== Proteins of the golden Syrian hamster brain from uninfected animals (1 to 175 of 1052) ==

Whole brains were taken from uninfected golden Syrian hamsters that served as controls in a study comparing infection with the SARS-CoV-2 Delta and Omicron variants. Golden hamsters are a common small-animal model of COVID-19 because the virus replicates in their airways and causes disease resembling that in people. Proteins were digested, labelled with isobaric tags and identified by tandem mass spectrometry. Many proteins carry names from Chinese hamster database entries, because the golden hamster genome is less completely annotated.

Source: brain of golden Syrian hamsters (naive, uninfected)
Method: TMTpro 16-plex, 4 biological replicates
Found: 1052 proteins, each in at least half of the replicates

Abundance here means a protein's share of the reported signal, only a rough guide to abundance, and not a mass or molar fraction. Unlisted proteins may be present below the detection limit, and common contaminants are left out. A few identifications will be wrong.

{"Rank": 1, "Symbol": "I79_020389", "Protein": "Spectrin alpha chain, brain", "Share (%)": 2}
{"Rank": 2, "Symbol": "H671_2g5658", "Protein": "Microtubule-associated protein", "Share (%)": 1.4}
{"Rank": 3, "Symbol": "I79_020676", "Protein": "2-phospho-D-glycerate hydro-lyase", "Share (%)": 1.3}
{"Rank": 4, "Symbol": "CgPICR_008683", "Protein": "", "Share (%)": 1.2}
{"Rank": 5, "Symbol": "CgPICR_018405", "Protein": "2-phospho-D-glycerate hydro-lyase", "Share (%)": 1.2}
{"Rank": 6, "Symbol": "HSPA8", "Protein": "Heat shock cognate 71 kDa protein", "Share (%)": 0.93}
{"Rank": 7, "Symbol": "CgPICR_016243", "Protein": "", "Share (%)": 0.92}
{"Rank": 8, "Symbol": "I79_010564", "Protein": "Microtubule-associated protein 1B", "Share (%)": 0.92}
{"Rank": 9, "Symbol": "CgPICR_004924", "Protein": "Spectrin beta chain", "Share (%)": 0.91}
{"Rank": 10, "Symbol": "I79_001526", "Protein": "160 kDa neurofilament protein", "Share (%)": 0.9}
{"Rank": 11, "Symbol": "I79_012342", "Protein": "Dihydropyrimidinase-related protein 2", "Share (%)": 0.77}
{"Rank": 12, "Symbol": "I79_022113", "Protein": "Tubulin beta chain", "Share (%)": 0.76}
{"Rank": 13, "Symbol": "CgPICR_015423", "Protein": "78 kDa glucose-regulated protein", "Share (%)": 0.76}
{"Rank": 14, "Symbol": "I79_010877", "Protein": "Axonal membrane protein GAP-43", "Share (%)": 0.76}
{"Rank": 15, "Symbol": "CgPICR_017180", "Protein": "Alpha-synuclein", "Share (%)": 0.75}
{"Rank": 16, "Symbol": "Calm1", "Protein": "Calmodulin 1", "Share (%)": 0.75}
{"Rank": 17, "Symbol": "CgPICR_001536", "Protein": "", "Share (%)": 0.69}
{"Rank": 18, "Symbol": "I79_007263", "Protein": "Malate dehydrogenase", "Share (%)": 0.67}
{"Rank": 19, "Symbol": "I79_018662", "Protein": "Myelin basic protein", "Share (%)": 0.53}
{"Rank": 20, "Symbol": "Actb", "Protein": "Actin, cytoplasmic 1", "Share (%)": 0.53}
{"Rank": 21, "Symbol": "I79_004399", "Protein": "Neural cell adhesion molecule 1", "Share (%)": 0.52}
{"Rank": 22, "Symbol": "STIP1", "Protein": "Stress-induced-phosphoprotein 1", "Share (%)": 0.51}
{"Rank": 23, "Symbol": "CgPICR_013571", "Protein": "", "Share (%)": 0.51}
{"Rank": 24, "Symbol": "CgPICR_010209", "Protein": "Sodium/potassium-transporting ATPase subunit alpha", "Share (%)": 0.51}
{"Rank": 25, "Symbol": "CgPICR_002492", "Protein": "ATP synthase subunit beta", "Share (%)": 0.49}
{"Rank": 26, "Symbol": "I79_024237", "Protein": "Fructose-bisphosphate aldolase", "Share (%)": 0.49}
{"Rank": 27, "Symbol": "H671_6g15708", "Protein": "Synaptosomal-associated protein", "Share (%)": 0.49}
{"Rank": 28, "Symbol": "CgPICR_016847", "Protein": "Microtubule-associated protein", "Share (%)": 0.49}
{"Rank": 29, "Symbol": "CgPICR_005558", "Protein": "Aspartate aminotransferase", "Share (%)": 0.48}
{"Rank": 30, "Symbol": "CgPICR_007241", "Protein": "Stathmin", "Share (%)": 0.45}
{"Rank": 31, "Symbol": "H671_4g13041", "Protein": "Pyruvate kinase", "Share (%)": 0.45}
{"Rank": 32, "Symbol": "H671_3g9069", "Protein": "Clathrin light chain", "Share (%)": 0.45}
{"Rank": 33, "Symbol": "H671_2g5605", "Protein": "Brain acid soluble protein 1", "Share (%)": 0.44}
{"Rank": 34, "Symbol": "I79_009766", "Protein": "Visinin-like protein 1", "Share (%)": 0.44}
{"Rank": 35, "Symbol": "HSPD1", "Protein": "60 kDa heat shock protein, mitochondrial", "Share (%)": 0.44}
{"Rank": 36, "Symbol": "H671_5g13631", "Protein": "Dihydrolipoyl dehydrogenase", "Share (%)": 0.43}
{"Rank": 37, "Symbol": "Cplx2", "Protein": "Complexin-2", "Share (%)": 0.42}
{"Rank": 38, "Symbol": "H671_7g18204", "Protein": "RNA helicase", "Share (%)": 0.41}
{"Rank": 39, "Symbol": "I79_002699", "Protein": "Myosin-10", "Share (%)": 0.4}
{"Rank": 40, "Symbol": "H671_2g6480", "Protein": "10 kDa heat shock protein, mitochondrial", "Share (%)": 0.39}
{"Rank": 41, "Symbol": "I79_001527", "Protein": "Neurofilament light polypeptide", "Share (%)": 0.39}
{"Rank": 42, "Symbol": "CgPICR_005696", "Protein": "Calretinin", "Share (%)": 0.39}
{"Rank": 43, "Symbol": "CgPICR_005384", "Protein": "Vimentin", "Share (%)": 0.39}
{"Rank": 44, "Symbol": "CgPICR_015075", "Protein": "Aconitate hydratase, mitochondrial", "Share (%)": 0.38}
{"Rank": 45, "Symbol": "CgPICR_020422", "Protein": "Synapsin I", "Share (%)": 0.38}
{"Rank": 46, "Symbol": "I79_019110", "Protein": "Tubulin alpha chain", "Share (%)": 0.38}
{"Rank": 47, "Symbol": "CgPICR_011204", "Protein": "DPYSL3", "Share (%)": 0.37}
{"Rank": 48, "Symbol": "H671_1g1756", "Protein": "Ankyrin-2", "Share (%)": 0.37}
{"Rank": 49, "Symbol": "CgPICR_020506", "Protein": "Protein kinase C and casein kinase substrate in neurons protein 1", "Share (%)": 0.36}
{"Rank": 50, "Symbol": "HSPA9", "Protein": "Stress-70 protein, mitochondrial", "Share (%)": 0.36}
{"Rank": 51, "Symbol": "I79_003310", "Protein": "Tenascin-R", "Share (%)": 0.35}
{"Rank": 52, "Symbol": "CgPICR_017589", "Protein": "ATP synthase subunit alpha", "Share (%)": 0.35}
{"Rank": 53, "Symbol": "CgPICR_014432", "Protein": "Alpha-endosulfine", "Share (%)": 0.35}
{"Rank": 54, "Symbol": "I79_021407", "Protein": "Manserin", "Share (%)": 0.34}
{"Rank": 55, "Symbol": "I79_001211", "Protein": "Phosphatidylethanolamine-binding protein 1", "Share (%)": 0.34}
{"Rank": 56, "Symbol": "I79_001469", "Protein": "Transketolase", "Share (%)": 0.34}
{"Rank": 57, "Symbol": "CgPICR_007765", "Protein": "", "Share (%)": 0.33}
{"Rank": 58, "Symbol": "I79_024840", "Protein": "Ubiquitin carboxyl-terminal hydrolase", "Share (%)": 0.33}
{"Rank": 59, "Symbol": "CgPICR_019914", "Protein": "Creatine kinase", "Share (%)": 0.33}
{"Rank": 60, "Symbol": "PGK1", "Protein": "Phosphoglycerate kinase 1", "Share (%)": 0.33}
{"Rank": 61, "Symbol": "CgPICR_018546", "Protein": "", "Share (%)": 0.33}
{"Rank": 62, "Symbol": "GAPDH", "Protein": "Glyceraldehyde-3-phosphate dehydrogenase", "Share (%)": 0.33}
{"Rank": 63, "Symbol": "I79_006653", "Protein": "Protein bassoon", "Share (%)": 0.32}
{"Rank": 64, "Symbol": "I79_012144", "Protein": "GPI ethanolamine phosphate transferase 3", "Share (%)": 0.32}
{"Rank": 65, "Symbol": "I79_012963", "Protein": "Src substrate cortactin", "Share (%)": 0.31}
{"Rank": 66, "Symbol": "CgPICR_001306", "Protein": "NSFL1 cofactor p47", "Share (%)": 0.31}
{"Rank": 67, "Symbol": "I79_019413", "Protein": "Syntaxin-1B", "Share (%)": 0.31}
{"Rank": 68, "Symbol": "NSF", "Protein": "Vesicle-fusing ATPase", "Share (%)": 0.31}
{"Rank": 69, "Symbol": "CgPICR_018726", "Protein": "LIM and SH3 domain protein 1", "Share (%)": 0.31}
{"Rank": 70, "Symbol": "CgPICR_005772", "Protein": "", "Share (%)": 0.3}
{"Rank": 71, "Symbol": "CgPICR_005232", "Protein": "TPM1", "Share (%)": 0.3}
{"Rank": 72, "Symbol": "I79_003415", "Protein": "Phosphoglycerate mutase 1", "Share (%)": 0.3}
{"Rank": 73, "Symbol": "CgPICR_007832", "Protein": "Aspartate aminotransferase", "Share (%)": 0.29}
{"Rank": 74, "Symbol": "CgPICR_000679", "Protein": "", "Share (%)": 0.29}
{"Rank": 75, "Symbol": "CgPICR_010312", "Protein": "Heterogeneous nuclear ribonucleoprotein K", "Share (%)": 0.29}
{"Rank": 76, "Symbol": "H671_3g10026", "Protein": "RNA-binding protein FUS-like protein", "Share (%)": 0.29}
{"Rank": 77, "Symbol": "CgPICR_009377", "Protein": "", "Share (%)": 0.29}
{"Rank": 78, "Symbol": "H671_3g11275", "Protein": "Tubulin polymerization-promoting protein family member 3", "Share (%)": 0.29}
{"Rank": 79, "Symbol": "CgPICR_006231", "Protein": "Glutamate dehydrogenase (NAD(P)(+))", "Share (%)": 0.28}
{"Rank": 80, "Symbol": "CgPICR_006015", "Protein": "Alpha(B)-crystallin", "Share (%)": 0.28}
{"Rank": 81, "Symbol": "H671_2g6339", "Protein": "Chymotrypsin-C-like protein", "Share (%)": 0.28}
{"Rank": 82, "Symbol": "CgPICR_016906", "Protein": "Glial fibrillary acidic protein", "Share (%)": 0.27}
{"Rank": 83, "Symbol": "LOC100770325", "Protein": "14-3-3 protein gamma isoform X2", "Share (%)": 0.27}
{"Rank": 84, "Symbol": "I79_004334", "Protein": "Voltage-dependent anion-selective channel protein 1", "Share (%)": 0.27}
{"Rank": 85, "Symbol": "CgPICR_019896", "Protein": "", "Share (%)": 0.27}
{"Rank": 86, "Symbol": "CgPICR_017699", "Protein": "Fructose-bisphosphate aldolase", "Share (%)": 0.27}
{"Rank": 87, "Symbol": "I79_011701", "Protein": "2',3'-cyclic-nucleotide 3'-phosphodiesterase", "Share (%)": 0.25}
{"Rank": 88, "Symbol": "CgPICR_016392", "Protein": "", "Share (%)": 0.25}
{"Rank": 89, "Symbol": "I79_011374", "Protein": "14-3-3 protein zeta/delta", "Share (%)": 0.25}
{"Rank": 90, "Symbol": "CgPICR_013721", "Protein": "", "Share (%)": 0.25}
{"Rank": 91, "Symbol": "CgPICR_005021", "Protein": "Peptidyl-prolyl cis-trans isomerase", "Share (%)": 0.24}
{"Rank": 92, "Symbol": "CgPICR_015438", "Protein": "", "Share (%)": 0.24}
{"Rank": 93, "Symbol": "Tppp", "Protein": "Tubulin polymerization-promoting protein", "Share (%)": 0.24}
{"Rank": 94, "Symbol": "I79_016308", "Protein": "Synaptotagmin-1", "Share (%)": 0.24}
{"Rank": 95, "Symbol": "H671_4g11405", "Protein": "Acyl-CoA dehydrogenase family member 10", "Share (%)": 0.24}
{"Rank": 96, "Symbol": "CgPICR_004309", "Protein": "Cytochrome c oxidase polypeptide Vb", "Share (%)": 0.24}
{"Rank": 97, "Symbol": "CgPICR_013100", "Protein": "", "Share (%)": 0.24}
{"Rank": 98, "Symbol": "I79_003541", "Protein": "H(+)-transporting two-sector ATPase", "Share (%)": 0.24}
{"Rank": 99, "Symbol": "CgPICR_004508", "Protein": "", "Share (%)": 0.23}
{"Rank": 100, "Symbol": "CgPICR_003897", "Protein": "", "Share (%)": 0.23}
{"Rank": 101, "Symbol": "I79_006541", "Protein": "TSC22 domain family protein 1", "Share (%)": 0.23}
{"Rank": 102, "Symbol": "CgPICR_015459", "Protein": "Dynamin GTPase", "Share (%)": 0.23}
{"Rank": 103, "Symbol": "I79_021805", "Protein": "Cofilin, non-muscle isoform", "Share (%)": 0.23}
{"Rank": 104, "Symbol": "I79_004411", "Protein": "Heterogeneous nuclear ribonucleoproteins A2/B1", "Share (%)": 0.23}
{"Rank": 105, "Symbol": "CgPICR_000839", "Protein": "Glutamine synthetase", "Share (%)": 0.22}
{"Rank": 106, "Symbol": "GPI", "Protein": "Glucose-6-phosphate isomerase", "Share (%)": 0.22}
{"Rank": 107, "Symbol": "I79_024719", "Protein": "NADH dehydrogenase [ubiquinone] iron-sulfur protein 6, mitochondrial", "Share (%)": 0.22}
{"Rank": 108, "Symbol": "CgPICR_009870", "Protein": "TAF domain-containing protein", "Share (%)": 0.22}
{"Rank": 109, "Symbol": "CgPICR_018409", "Protein": "Triosephosphate isomerase", "Share (%)": 0.22}
{"Rank": 110, "Symbol": "H671_1g2495", "Protein": "Vacuolar proton pump subunit B", "Share (%)": 0.22}
{"Rank": 111, "Symbol": "H671_4g12516", "Protein": "Septin-7", "Share (%)": 0.22}
{"Rank": 112, "Symbol": "I79_004837", "Protein": "Cysteine and glycine-rich protein 1", "Share (%)": 0.22}
{"Rank": 113, "Symbol": "Hpca", "Protein": "Neuron-specific calcium-binding protein hippocalcin", "Share (%)": 0.22}
{"Rank": 114, "Symbol": "H671_5g14835", "Protein": "Peroxiredoxin-6-like protein", "Share (%)": 0.22}
{"Rank": 115, "Symbol": "CgPICR_020604", "Protein": "Calreticulin", "Share (%)": 0.21}
{"Rank": 116, "Symbol": "I79_004338", "Protein": "S-phase kinase-associated protein 1", "Share (%)": 0.21}
{"Rank": 117, "Symbol": "I79_000122", "Protein": "Tropomodulin-2", "Share (%)": 0.21}
{"Rank": 118, "Symbol": "CgPICR_013698", "Protein": "Cytochrome c oxidase polypeptide Va", "Share (%)": 0.21}
{"Rank": 119, "Symbol": "CgPICR_001534", "Protein": "Creatine kinase", "Share (%)": 0.21}
{"Rank": 120, "Symbol": "H671_1g1941", "Protein": "Sodium/potassium-transporting ATPase subunit alpha", "Share (%)": 0.21}
{"Rank": 121, "Symbol": "H671_3g9064", "Protein": "Beta-synuclein", "Share (%)": 0.21}
{"Rank": 122, "Symbol": "H671_3g8733", "Protein": "Guanine nucleotide binding protein alpha O", "Share (%)": 0.2}
{"Rank": 123, "Symbol": "I79_000956", "Protein": "Na(+)/H(+) exchange regulatory cofactor NHE-RF", "Share (%)": 0.2}
{"Rank": 124, "Symbol": "I79_009909", "Protein": "L-lactate dehydrogenase", "Share (%)": 0.2}
{"Rank": 125, "Symbol": "I79_006054", "Protein": "Hexokinase", "Share (%)": 0.2}
{"Rank": 126, "Symbol": "CgPICR_006055", "Protein": "Inositol-1-monophosphatase", "Share (%)": 0.2}
{"Rank": 127, "Symbol": "CgPICR_020542", "Protein": "Nucleoside diphosphate kinase", "Share (%)": 0.2}
{"Rank": 128, "Symbol": "I79_002719", "Protein": "Transmembrane protein 107", "Share (%)": 0.2}
{"Rank": 129, "Symbol": "H671_4g12218", "Protein": "Cell adhesion molecule 2 isoform 1", "Share (%)": 0.2}
{"Rank": 130, "Symbol": "I79_010924", "Protein": "Reticulon-4", "Share (%)": 0.2}
{"Rank": 131, "Symbol": "H671_2g6681", "Protein": "Clathrin light chain", "Share (%)": 0.2}
{"Rank": 132, "Symbol": "LOC100773835", "Protein": "Myosin regulatory light chain 12B", "Share (%)": 0.2}
{"Rank": 133, "Symbol": "H671_1g1295", "Protein": "40S ribosomal protein S27a", "Share (%)": 0.19}
{"Rank": 134, "Symbol": "H671_4g12678", "Protein": "Microtubule-associated protein", "Share (%)": 0.19}
{"Rank": 135, "Symbol": "I79_009595", "Protein": "Brevican core protein", "Share (%)": 0.19}
{"Rank": 136, "Symbol": "CgPICR_005122", "Protein": "", "Share (%)": 0.19}
{"Rank": 137, "Symbol": "I79_020971", "Protein": "Nucleophosmin", "Share (%)": 0.19}
{"Rank": 138, "Symbol": "I79_010876", "Protein": "Limbic system-associated membrane protein", "Share (%)": 0.19}
{"Rank": 139, "Symbol": "CgPICR_004413", "Protein": "", "Share (%)": 0.18}
{"Rank": 140, "Symbol": "H671_4g13297", "Protein": "Coiled-coil domain-containing protein 72", "Share (%)": 0.18}
{"Rank": 141, "Symbol": "SUCLA2", "Protein": "Succinate--CoA ligase", "Share (%)": 0.18}
{"Rank": 142, "Symbol": "CgPICR_019891", "Protein": "", "Share (%)": 0.18}
{"Rank": 143, "Symbol": "CgPICR_020930", "Protein": "Rab GDP dissociation inhibitor", "Share (%)": 0.18}
{"Rank": 144, "Symbol": "I79_016320", "Protein": "NADH dehydrogenase [ubiquinone] flavoprotein 2, mitochondrial", "Share (%)": 0.18}
{"Rank": 145, "Symbol": "H671_2g5856", "Protein": "PC4 and SFRS1-interacting protein", "Share (%)": 0.18}
{"Rank": 146, "Symbol": "Vgf", "Protein": "Neurosecretory protein VGF", "Share (%)": 0.18}
{"Rank": 147, "Symbol": "CgPICR_013741", "Protein": "", "Share (%)": 0.17}
{"Rank": 148, "Symbol": "CgPICR_014125", "Protein": "", "Share (%)": 0.17}
{"Rank": 149, "Symbol": "I79_010895", "Protein": "Prohibitin", "Share (%)": 0.17}
{"Rank": 150, "Symbol": "CgPICR_004965", "Protein": "Malate dehydrogenase", "Share (%)": 0.17}
{"Rank": 151, "Symbol": "H671_1g1210", "Protein": "Adenosylhomocysteinase", "Share (%)": 0.17}
{"Rank": 152, "Symbol": "I79_023184", "Protein": "Eukaryotic translation initiation factor 4B", "Share (%)": 0.17}
{"Rank": 153, "Symbol": "CgPICR_009865", "Protein": "HIST1H2AB", "Share (%)": 0.17}
{"Rank": 154, "Symbol": "Pdia3", "Protein": "Protein disulfide-isomerase", "Share (%)": 0.17}
{"Rank": 155, "Symbol": "LOC100757098", "Protein": "Cytochrome c, somatic", "Share (%)": 0.17}
{"Rank": 156, "Symbol": "CgPICR_006385", "Protein": "", "Share (%)": 0.17}
{"Rank": 157, "Symbol": "CgPICR_016315", "Protein": "Superoxide dismutase", "Share (%)": 0.17}
{"Rank": 158, "Symbol": "H671_7g18640", "Protein": "AP complex subunit beta", "Share (%)": 0.16}
{"Rank": 159, "Symbol": "CgPICR_014895", "Protein": "", "Share (%)": 0.16}
{"Rank": 160, "Symbol": "I79_008927", "Protein": "Complexin-1", "Share (%)": 0.16}
{"Rank": 161, "Symbol": "I79_011224", "Protein": "Myc box-dependent-interacting protein 1", "Share (%)": 0.16}
{"Rank": 162, "Symbol": "H671_3g9147", "Protein": "Heterogeneous nuclear ribonucleoprotein G", "Share (%)": 0.16}
{"Rank": 163, "Symbol": "CgPICR_008221", "Protein": "Cytochrome c oxidase subunit", "Share (%)": 0.16}
{"Rank": 164, "Symbol": "CgPICR_002472", "Protein": "", "Share (%)": 0.16}
{"Rank": 165, "Symbol": "CgPICR_008378", "Protein": "Dihydrolipoyllysine-residue succinyltransferase component of 2-oxoglutarate dehydrogenase complex, mitochondrial", "Share (%)": 0.16}
{"Rank": 166, "Symbol": "Grb2", "Protein": "Growth factor receptor-bound protein 2", "Share (%)": 0.16}
{"Rank": 167, "Symbol": "CgPICR_008894", "Protein": "Succinate dehydrogenase [ubiquinone] flavoprotein subunit, mitochondrial", "Share (%)": 0.16}
{"Rank": 168, "Symbol": "CgPICR_013839", "Protein": "MICOS complex subunit MIC60", "Share (%)": 0.16}
{"Rank": 169, "Symbol": "H671_6g15969", "Protein": "Nucleobindin-1", "Share (%)": 0.16}
{"Rank": 170, "Symbol": "CgPICR_011773", "Protein": "High mobility group protein 1", "Share (%)": 0.16}
{"Rank": 171, "Symbol": "I79_021619", "Protein": "C-terminal peptide", "Share (%)": 0.15}
{"Rank": 172, "Symbol": "I79_011206", "Protein": "Versican core protein", "Share (%)": 0.15}
{"Rank": 173, "Symbol": "I79_000194", "Protein": "Tubulin beta-3 chain", "Share (%)": 0.15}
{"Rank": 174, "Symbol": "H671_xg20191", "Protein": "Tubulin alpha-1B chain", "Share (%)": 0.15}
{"Rank": 175, "Symbol": "I79_003478", "Protein": "Fumarylacetoacetate hydrolase domain-containing protein 2A", "Share (%)": 0.15}

The most abundant proteins are those of the neuronal cytoskeleton and synapse, including spectrins, microtubule-associated proteins, neurofilaments, GAP-43, alpha-synuclein and synaptosomal-associated protein, together with glycolytic enzymes such as enolase and aldolase. Myelin basic protein and the astrocyte protein NDRG2 show that glia contribute as well.